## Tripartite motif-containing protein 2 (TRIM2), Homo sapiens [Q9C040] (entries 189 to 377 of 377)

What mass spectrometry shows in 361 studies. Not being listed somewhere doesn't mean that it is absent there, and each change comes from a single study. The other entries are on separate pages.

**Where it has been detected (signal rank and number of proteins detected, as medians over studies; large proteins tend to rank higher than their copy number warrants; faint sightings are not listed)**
* DLD-1 cells — #4200 of 8100 (2 studies, 3400 to 5000)
* anterior lens capsule — #3400 of 5500 (1 study)
* THP-1 macrophages (Homo sapiens with Vaccinia virus) — #4000 of 7200 (1 study)
* MRC-5 cells (Homo sapiens with Simian adenovirus Y25 with Severe acute respiratory syndrome coronavirus 2) — #3600 of 5900 (1 study)
* MRC-5 cells — #3600 of 5900 (1 study)
* mesangial cells — #3900 of 6800 (1 study)
* TIG-3 cells — #3900 of 6700 (1 study)
* Ewing sarcoma cells — #4100 of 7300 (1 study)
* lentoid bodies — #4400 of 8700 (1 study)
* SW480 cells — #4100 of 7400 (6 studies, 1900 to 6000)
* MEL202 R625G-DEG cells — #4300 of 7900 (1 study)
* synovial fibroblasts — #3700 of 6000 (1 study)
* HAP1 cells — #4100 of 7200 (7 studies, 3000 to 4900)
* ovarian tumor — #4400 of 7700 (2 studies, 2600 to 6100)
* HCT116 cells — #4100 of 6700 (5 studies, 3300 to 4900)
* MDA-MB-231 cells — #4500 of 7900 (4 studies, 3700 to 5200)
* Ewing sarcoma xenograft tumors (Homo sapiens with Mus musculus) — #3800 of 5600 (1 study)
* jejunal enterocytes — #4100 of 6200 (1 study)
* ARPE-19 cells — #4700 of 8300 (1 study)
* synovial membrane — #4400 of 7000 (1 study)
* cultured adipocytes — #4100 of 6000 (1 study)
* iPSC-derived cardiac cells — #4400 of 6800 (1 study)
* retinal pigment epithelium — #4500 of 7100 (1 study)
* mammary xenograft tumor (Homo sapiens with Mus musculus) — #4900 of 8100 (1 study)
* HEK293 cells — #4900 of 8200 (7 studies, 1800 to 5600)
* organotypic epidermis — #4500 of 6700 (1 study)
* MCF7 cells — #4400 of 6600 (1 study)
* 293T cells — #4800 of 7600 (1 study)
* 293T cells (Homo sapiens with Severe acute respiratory syndrome coronavirus 2) — #4800 of 7600 (1 study)
* HT-29 cells — #5000 of 8300 (2 studies, 4700 to 5400)
* OV81.2 cells — #4700 of 7200 (1 study)
* Calu-3 cells (Homo sapiens with Severe acute respiratory syndrome coronavirus 2) — #4800 of 7500 (2 studies, 4600 to 5000)
* MDA-MB-468 cells — #5800 of 11000 (1 study)
* pancreatic tumor — #5100 of 8200 (2 studies, 5000 to 5200)
* HaCaT cells (Homo sapiens with Human alphaherpesvirus 1) — #4600 of 6600 (1 study)
* SW620 cells — #5200 of 7900 (1 study)
* Huh7 cells (Homo sapiens with Severe acute respiratory syndrome coronavirus 2) — #5100 of 7600 (1 study)
* Huh7 cells — #5600 of 9200 (2 studies, 5000 to 6200)
* HEK293T cells — #5300 of 8000 (6 studies, 3600 to 6200)
* articular chondrocytes — #5000 of 7200 (1 study)
* trophectoderm-like cells — #5500 of 8600 (1 study)
* SK-MEL-147 cells — #5400 of 8000 (1 study)
* PANC-1 cells — #5600 of 8600 (1 study)
* head and neck squamous cell carcinoma tumor — #5800 of 9200 (1 study)
* COR-L24 cells — #5600 of 8500 (1 study)
* KYSE-270 cells — #5800 of 8300 (1 study)
* SNU-C5 cells (Homo sapiens with Escherichia coli) — #6200 of 9100 (1 study)
* NCI-H660 cells — #6300 of 9500 (1 study)

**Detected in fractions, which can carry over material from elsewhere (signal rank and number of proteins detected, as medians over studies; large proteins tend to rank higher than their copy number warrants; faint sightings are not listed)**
* angular gyrus, sarkosyl-insoluble fraction — #360 of 7500 (1 study)
* angular gyrus, Sarkosyl-soluble fraction — #360 of 4000 (1 study)
* cerebral cortex, synaptoneurosomes — #450 of 5400 (1 study)
* cerebral cortex, microvessels — #480 of 6100 (1 study)
* spinal cord, synaptoneurosomes — #460 of 5500 (1 study)
* substantia nigra pars compacta, neuromelanin granules — #220 of 1200 (1 study)
* brain white matter, myelin — #450 of 4600 (1 study)
* hippocampus, extracellular vesicles — #260 of 870 (1 study)
* brain, sarkosyl-insoluble fraction — #490 of 2500 (1 study)
* fetal cortex cerebroids, soluble ECM fraction — #550 of 2800 (1 study)
* iPSC-derived motor neurons, synaptosomes — #610 of 3300 (1 study)
* fetal cortex cerebroids, cellular CHAPS-soluble fraction — #570 of 2700 (1 study)
* iPSC-derived cortical neurons, insoluble fraction — #760 of 3200 (1 study)
* brain, extracellular vesicles — #700 of 2400 (2 studies, 400 to 990)

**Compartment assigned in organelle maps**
* nucleus (UniProt gives cytoplasm) — Flp-In 293 cells, CFBE41o- cells
* nucleus/chromatin (UniProt gives cytoplasm) — U2OS cells

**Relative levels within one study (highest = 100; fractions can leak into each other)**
* skin cancer cell lines 100, large intestine cancer cell lines 63, bone cancer cell lines 57, central nervous system cancer cell lines 51, down to haematopoietic and lymphoid cancer cell lines 11
* HCC1569 cells 100, HCC1937 cells 35, HCC70 cells 28, HCC1954 cells 25, down to MCF7 cells 15
* BT-20 cells 100, CAL-51 cells 58, HCC1143 cells 38, HCC1419 cells 34, down to MCF7 cells 12
* cortical neurons 100, neural progenitor cells 11, induced pluripotent stem cells 3
* SK-MEL-3 cells 100, A375 cells 39, SK-MEL-1 cells 30, G-361 cells 21, down to SH-4 cells 10
* COG-LL-319h cells 100, MOLT-17 cells 90, COG-LL-402h cells 85, KARPAS-45 cells 75, down to Kasumi-10 cells 17
* TT cells 100, COR-L24 cells 12, KYSE-270 cells 8, SU.86.86 cells 6
* SK-MEL-2 cells 100, NCI-H2030 cells 35, SK-MEL-147 cells 14, LPS141 cells 10, down to NCI-H1975 cells 8
* HPAC cells 100, SW1990 cells 87, PANC-1 cells 21, AsPC-1 cells 14, down to Panc 10.05 cells 6
* fractions of HEK293T cells: SEC61b-positive ER membrane vesicles 100, microsomes 38, whole 32

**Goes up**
* human 1BR3-hTERT immortalized fibroblasts; 6 Gy irradiation (48 h) vs untreated, in PBRM1 knockout cells: 1.6-fold (n=2)
* human A375 melanoma cells; vemurafenib (24 h) vs untreated: 2.4-fold (n=3)
* human A431 epidermoid carcinoma cells; gefitinib (48 h) vs untreated, both with control siRNA: 1.6-fold (n=3)
* human A431 epidermoid carcinoma cells; gefitinib (48 h) vs untreated, both with BCL6 siRNA: 1.6-fold (n=3)
* human Calu-3 cells; SARS-CoV-2 infection (24 h) vs mock: 1.3-fold (n=3)
* human cerebral organoids derived from stem cells; day 70 vs day 0 of differentiation: 1.4-fold (n=4)
* human cerebral organoids derived from stem cells; day 120 vs day 0 of differentiation: 1.6-fold (n=4)
* cortical neurons differentiated from human induced pluripotent stem cells vs neural progenitor cells differentiated from human induced pluripotent stem cells; neurons vs neural progenitor cells: 9.3-fold (n=6)
* 10-week cortical organoids differentiated from human induced pluripotent stem cells vs human induced pluripotent stem cells (UCLiOO017-A-1 line); cortical organoids (IDMA medium) vs undifferentiated iPSCs: 10-fold (n=3)
* 10-week cortical organoids differentiated from human induced pluripotent stem cells vs human induced pluripotent stem cells (UCLiOO017-A-1 line); cortical organoids (BrainPhys medium) vs undifferentiated iPSCs: 8.6-fold (n=3)
* cultured human cells (FamC set); Torin vs DMSO: 1.5-fold (n=4)
* human neural stem cells differentiated in culture for 14 days vs human neural stem cells in culture; 14 days of differentiation (PBS) vs undifferentiated: 1.6-fold (n=3)
* human neocortex-derived neuroepithelial stem cell cultures; 30 days of differentiation vs undifferentiated stem cells: 2.9-fold (n=3)
* human neocortex-derived neuroepithelial stem cell cultures; 60 days of differentiation vs undifferentiated stem cells: 3-fold (n=3)
* human neocortex-derived neuroepithelial stem cell cultures; 90 days of differentiation vs undifferentiated stem cells: 3-fold (n=3)
* human neocortex-derived neuroepithelial stem cell cultures; 120 days of differentiation vs undifferentiated stem cells: 4.7-fold (n=2)
* embryoid bodies differentiated from human hi12 iPSCs vs human hi12 induced pluripotent stem cells; embryoid bodies vs iPSCs: 1.5-fold (n=3)
* human HEK293 cells; ATP5F1B knockout vs wild type: 1.6-fold (n=3)
* human HT29 colorectal cancer cells; PHD2 and GSTP1 double knockout vs control: 1.9-fold (n=3)
* human Huh7.5 hepatoma cells transduced with lentivirus; dengue virus 2 infection vs mock, in empty-vector control cells: 2.6-fold (n=5)
* human hiPSC-derived Ngn2-induced neurons vs human hiPSCs; Ngn2-induced neurons (18 days) vs hiPSCs: 14-fold (n=2)
* human iPSC-derived NGN2-induced glial-free excitatory neurons (igNeurons) differentiated from iPSCs; 9 days of differentiation vs undifferentiated iPSCs: 9.3-fold (n=3)
* human iPSC-derived NGN2-induced glial-free excitatory neurons (igNeurons) differentiated from iPSCs; day 15 vs day 9 of differentiation: 1.6-fold (n=3)
* human iPSC-derived NGN2-induced glial-free excitatory neurons (igNeurons) differentiated from iPSCs; day 40 neurons vs undifferentiated iPSCs: 17-fold (n=3)
* human iPSC-derived cells carrying doxycycline-inducible NGN2, cultured feeder-free; day 7 of neuronal induction vs undifferentiated iPSCs: 6.9-fold (n=3)
* human iPSC-derived cells carrying doxycycline-inducible NGN2, cultured feeder-free; day 14 of neuronal induction vs undifferentiated iPSCs: 8.2-fold (n=3)
* human KOLF2.1J iPSCs differentiated into neurons in culture; day 7 of neuronal differentiation vs undifferentiated iPSCs: 4.2-fold (n=5)
* human KOLF2.1J iPSCs differentiated into neurons in culture; day 10 of neuronal differentiation vs undifferentiated iPSCs: 10-fold (n=5)
* human KOLF2.1J iPSCs differentiated into neurons in culture; day 14 of neuronal differentiation vs undifferentiated iPSCs: 15-fold (n=5)
* human KOLF2.1J iPSCs differentiated into neurons in culture; day 21 of neuronal differentiation vs undifferentiated iPSCs: 18-fold (n=5)
* human KOLF2.1J iPSCs differentiated into neurons in culture; day 28 of neuronal differentiation vs undifferentiated iPSCs: 21-fold (n=5)
* human NGN3-inducible iPSC-derived neurons (NGN3m line) differentiated in culture; day 5 vs day 0 of doxycycline-induced NGN3 differentiation: 2-fold (n=3)
* human NGN3-inducible iPSC-derived neurons (NGN3m line) differentiated in culture; day 5 vs day 3 of doxycycline-induced NGN3 differentiation: 2.1-fold (n=3)
* human K029A melanoma cells; pitavastatin (24 h) vs DMSO, in BRAF-inhibitor resistant cells: 1.4-fold (n=3)
* human LUHMES cells differentiated towards neurons in culture; day 15 of differentiation vs day 0, wild type: 7.3-fold (n=3)
* lung tissue of non-small cell lung cancer patients; lung tumor vs normal tumor-adjacent tissue: 1.7-fold (n=25)
* human MDA-MB-231 breast cancer cells; palbociclib (7 days) vs DMSO, in serum-containing medium: 2-fold (n=2)
* human MDA-MB-231 breast cancer cells; palbociclib (7 days) vs DMSO, serum-free medium for the last 24 h: 1.6-fold (n=3)
* human iPSC-derived patterned motor neurons; differentiation time point 10 vs time point 1: 3.8-fold (n=2)
* human OMM2.5 uveal melanoma cells expressing Cas9 with a doxycycline-inducible CDS2 sgRNA; doxycycline-induced CDS2 knockout vs DMSO vehicle: 2.7-fold (n=3)
* human PANC-1 pancreatic cancer cells; RMC-7977 (168 h) vs DMSO: 3.8-fold (n=3)
* pancreatic cells differentiated in vitro from human embryonic stem cell line HUES8; day 59 duct-like organoids vs day 13 pancreatic progenitors: 1.9-fold (n=3)
* human ReNcell neural stem cells differentiated into neurons; day 3 vs day 0 of neuronal induction, 2D culture: 2.1-fold (n=2)
* human ReNcell neural stem cells differentiated into neurons; day 8 vs day 0 of neuronal induction, 2D culture: 2.9-fold (n=2)
* human ReNcell neural stem cells differentiated into neurons; day 18 vs day 0 of neuronal induction, 2D culture: 2.7-fold (n=2)
* human ReNcell neural stem cells differentiated into neurons; day 3 vs day 0 of neuronal induction, 3D culture: 1.9-fold (n=2); this study has 2 more such comparisons
* in vitro differentiated human SGBS adipocytes; 10 µM TBBPA vs DMSO (8 days): 1.8-fold (n=4)
* intact dorsal forebrain-enriched telencephalic organoids grown from human H9 embryonic stem cells; day 90 vs day 60: 1.5-fold (n=3)

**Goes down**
* human A375 melanoma cells; riboflavin-deficient vs 1 µM riboflavin medium, 144 h: 1.6-fold (n=5)
* surgically resected breast tissue from patients with triple-negative breast cancer; triple-negative breast tumor vs matched adjacent non-tumor tissue: 2-fold (n=9)
* colorectal cancer patient-derived organoid cells expanded in culture; interferon gamma (600 ng/ml, 48 h) vs DMSO vehicle control: 1.5-fold (n=3)
* embryoid bodies differentiated from human HS980 embryonic stem cells vs human HS980 embryonic stem cells; embryoid body differentiation vs undifferentiated stem cells: 1.6-fold (n=3)
* laser-microdissected epithelial cells from human fallopian tube lesions and high-grade serous carcinoma; STIL vs FOXJ1-negative epithelium: 1.6-fold (n=8)
* laser-microdissected epithelial cells from human fallopian tube lesions and high-grade serous carcinoma; invasive carcinoma vs FOXJ1-negative epithelium: 2.3-fold (n=6)
* human HCC827 lung adenocarcinoma cells; gefitinib-resistant HCC827/GR vs parental HCC827: 3.8-fold (n=3)
* human HCT116 colorectal cancer cells; BRG1 knockout after 8 months vs early time point: 1.4-fold (n=2)
* human HEK293T cells; HBO1 overexpression vs empty vector: quantified only in vector control (n=3)
* human HFF-1 foreskin fibroblasts; HCMV infection (72 h) vs mock, in wild-type cells: 1.6-fold (n=4)
* small extracellular vesicles from the supernatant of human iPSC-derived astrocytes; TNFα and IL-1β stimulation (14 days) vs unstimulated: 1.7-fold (n=5)
* human iPSC-derived endothelial cells vs human induced pluripotent stem cells; iPSC-derived endothelial cells (day 21) vs undifferentiated iPSCs: 4-fold (n=3)
* human Ff-I01 iPSCs differentiated into hepatocyte-like cells in 2D culture; day 4 of differentiation vs day 0 iPSCs: 1.6-fold (n=2)
* human Ff-I01 iPSCs differentiated into hepatocyte-like cells in 2D culture; day 7 of differentiation vs day 0 iPSCs: 2.6-fold (n=3)
* human Ff-I01 iPSCs differentiated into hepatocyte-like cells in 2D culture; day 9 of differentiation vs day 0 iPSCs: 2.6-fold (n=3)
* human Ff-I01 iPSCs differentiated into hepatocyte-like cells in 2D culture; day 11 of differentiation vs day 0 iPSCs: 3.1-fold (n=3); this study has 3 more such comparisons
* human K029A melanoma cells; chronic BRAF-inhibitor resistant vs parental, both DMSO-treated: 2.7-fold (n=3)
* human K029A melanoma cells; pitavastatin plus GGPP vs pitavastatin alone, in BRAF-inhibitor resistant cells: 1.4-fold (n=3)
* early-stage non-small cell lung cancer tumours; large cell carcinoma vs adenocarcinoma: 1.6-fold (n=22)
* early-stage non-small cell lung cancer tumours; large cell neuroendocrine carcinoma vs adenocarcinoma: 1.7-fold (n=10)
* human induced pluripotent stem cell-derived retinal pigment epithelium monolayers; 12 h after enzymatic dissociation vs undissociated monolayer: 1.4-fold (n=3)
* human induced pluripotent stem cell-derived retinal pigment epithelium monolayers; 48 h after enzymatic dissociation vs undissociated monolayer: 1.3-fold (n=3)
* in vitro differentiated human SGBS adipocytes; rosiglitazone vs DMSO (8 days): 1.8-fold (n=3)
* in vitro differentiated human SGBS adipocytes; 10 µM TBBPS vs DMSO (8 days): 1.7-fold (n=4)
* in vitro differentiated human SGBS adipocytes; 10 µM TCBPS vs DMSO (8 days): 1.7-fold (n=4)
* human U251 glioblastoma cells under continuous temozolomide treatment; temozolomide for 6 days vs untreated: 1.6-fold (n=5)
* human U251 glioblastoma cells under continuous temozolomide treatment; temozolomide for 21 days vs untreated: 1.7-fold (n=5)

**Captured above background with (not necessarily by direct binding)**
* streptavidin pull-downs from human cultured cells expressing BirA*-Flag fusions; PHB2-BirA*-Flag pull-down vs BirA*-Flag alone: 3.6-fold (n=3)
* streptavidin pull-downs of biotinylated AviTag-ubiquitin from human HEK293T cells co-expressing HA-BirA fusions; BirA-TRIM2 wild type vs BirA alone, both with proteasome inhibitor: 14-fold (n=4)
* streptavidin pull-downs of biotinylated AviTag-ubiquitin from human HEK293T cells co-expressing HA-BirA fusions; BirA-TRIM2 C60S dead vs BirA alone, both with proteasome inhibitor: 8.5-fold (n=4)
* streptavidin pull-downs of biotinylated AviTag-ubiquitin from human HEK293T cells co-expressing HA-BirA fusions; BirA-TRIM2 wild type vs BirA alone, no proteasome inhibitor: 8.7-fold (n=2)
* anti-BCOR and control IgG immunoprecipitates from low-passage human retinoblastoma cell lines; BCOR pull-down vs IgG control: quantified only in BCOR pulldown (n=3)
* anti-HA pull-downs from human SH-SY5Y neuroblastoma cell lysates; HA-Ub-PA probe pull-down vs no-probe control: 4.1-fold (n=2)

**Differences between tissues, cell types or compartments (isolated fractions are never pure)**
* cortical brain tissue of healthy adult humans; isolated cerebral vessels vs bulk cortical tissue: 7.3-fold lower (n=4)
* Homo sapiens; foreskin fibroblasts vs H9 embryonic stem cells: 1.4-fold lower (n=3)
* Homo sapiens; HLE cells vs PH5CH hepatocytes: 13-fold higher (n=3)
* Homo sapiens; HT-29 cells vs iPSCs: 1.7-fold lower (n=3)
* Homo sapiens iPSC-derived cortical neurons; neurites vs somata, wild-type ZNF804A: 1.8-fold higher (n=5)
* Homo sapiens; hSYN1::dTomato+ neurons vs SOX2::EGFP+ progenitors at day 40: 1.6-fold higher (n=3)
* Homo sapiens; hSYN1::dTomato+ neurons vs SOX2::EGFP+ progenitors at day 90: 1.3-fold higher (n=3)
* Homo sapiens; hSYN1::dTomato+ neurons vs SOX2::EGFP+ progenitors at day 120: 1.5-fold higher (n=3)
* Homo sapiens; RKO cells vs iPSCs: 8.9-fold lower (n=3)
* Homo sapiens; fibroblast-like synoviocytes vs mesenchymal stromal cells: 1.8-fold higher (n=5)
* laser-microdissected formalin-fixed post-mortem human brain tissue; white matter vs cortex in control brain: 1.8-fold higher (n=3)

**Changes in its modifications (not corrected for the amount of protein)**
* S10 phosphorylation (Q9C040): human cardiac myocytes (HCM) in culture; 10% serum (10 min) vs untreated: 1.9-fold higher (n=4)
* S10 phosphorylation (Q9C040): human DLD-1 cells; 10% serum (10 min) vs untreated: 1.6-fold higher (n=4)
* S375 phosphorylation (Q9C040): human U251 glioblastoma cells carrying doxycycline-inducible shRNA; DYRK1A knockdown (doxycycline 72 h) vs same cells without doxycycline: 2.7-fold lower (n=4)
* S424 phosphorylation (Q9C040): human 59M ovarian cancer cells; CT45 siRNA vs control siRNA, untreated: 1.8-fold lower (n=4)
* S424 phosphorylation (Q9C040): human NCI-H358 lung cancer cells; MRTX1257 (24 h) vs DMSO: 1.3-fold higher (n=4)
* S424 and/or S428 phosphorylation (Q9C040): human foreskin fibroblast HFF-1 cells; monkeypox virus infection (24 h) vs mock: 1.7-fold lower (n=5)
* S428 phosphorylation (Q9C040): human 59M ovarian cancer cells; CT45 siRNA vs control siRNA, untreated: 1.8-fold lower (n=4)
* S428 phosphorylation (Q9C040): human RPE-1 retinal pigment epithelial cells; DYRK1A(WT)-SFB overexpression vs parental: 1.4-fold lower (n=4)
* S428 phosphorylation (Q9C040): human RPE-1 retinal pigment epithelial cells; kinase-dead DYRK1A(K188R)-SFB vs wild-type DYRK1A-SFB overexpression: 1.5-fold higher (n=4)
* S428 phosphorylation (Q9C040): human pluripotent stem cells differentiating into cerebral organoids; 4 days vs 0 min of differentiation: 1.4-fold lower (n=4)
* S440 phosphorylation (Q9C040): human 59M ovarian cancer cells; carboplatin vs untreated, control siRNA: 5.5-fold lower (n=4)
* S440 phosphorylation (Q9C040): human 59M ovarian cancer cells; CT45 siRNA vs control siRNA, untreated: 2.3-fold lower (n=4)
* S440 phosphorylation (Q9C040): human NCI-H358 lung cancer cells; MRTX1257 (24 h) vs DMSO: 1.3-fold higher (n=4)
* S440 phosphorylation (Q9C040): human pluripotent stem cells differentiating into cerebral organoids; 4 days vs 0 min of differentiation: 1.5-fold lower (n=4)
* S440 phosphorylation (Q9C040): human SW837 colorectal cancer cells; MRTX1257 (72 h) vs DMSO: 1.3-fold higher (n=4)
* S443 phosphorylation (Q9C040): human NCI-H358 lung cancer cells; MRTX1257 (72 h) vs DMSO: 1.6-fold higher (n=4)
* S443 phosphorylation (Q9C040): human pluripotent stem cells differentiating into cerebral organoids; 4 days vs 0 min of differentiation: 1.6-fold lower (n=4)
* S456 phosphorylation (Q9C040): human pluripotent stem cells differentiating into cerebral organoids; 8 days vs 0 min of differentiation: 1.7-fold higher (n=4)
* S456 and/or S459 phosphorylation (Q9C040): human 59M ovarian cancer cells; CT45 siRNA vs control siRNA, carboplatin: 2.1-fold lower (n=4)
* S459 phosphorylation (Q9C040): human U251 glioblastoma cells carrying doxycycline-inducible shRNA; DYRK1A knockdown (doxycycline 72 h) vs same cells without doxycycline: 2-fold lower (n=4)
* T371 phosphorylation (Q9C040): human cardiac myocytes (HCM) in culture; 10% serum (10 min) vs untreated: 6.4-fold lower (n=4)
* T371 phosphorylation (Q9C040): human NCI-H358 lung cancer cells; MRTX1257 (24 h) vs DMSO: 1.3-fold higher (n=4)
* T371 phosphorylation (Q9C040): human pluripotent stem cells differentiating into cerebral organoids; 8 days vs 0 min of differentiation: 1.3-fold higher (n=4)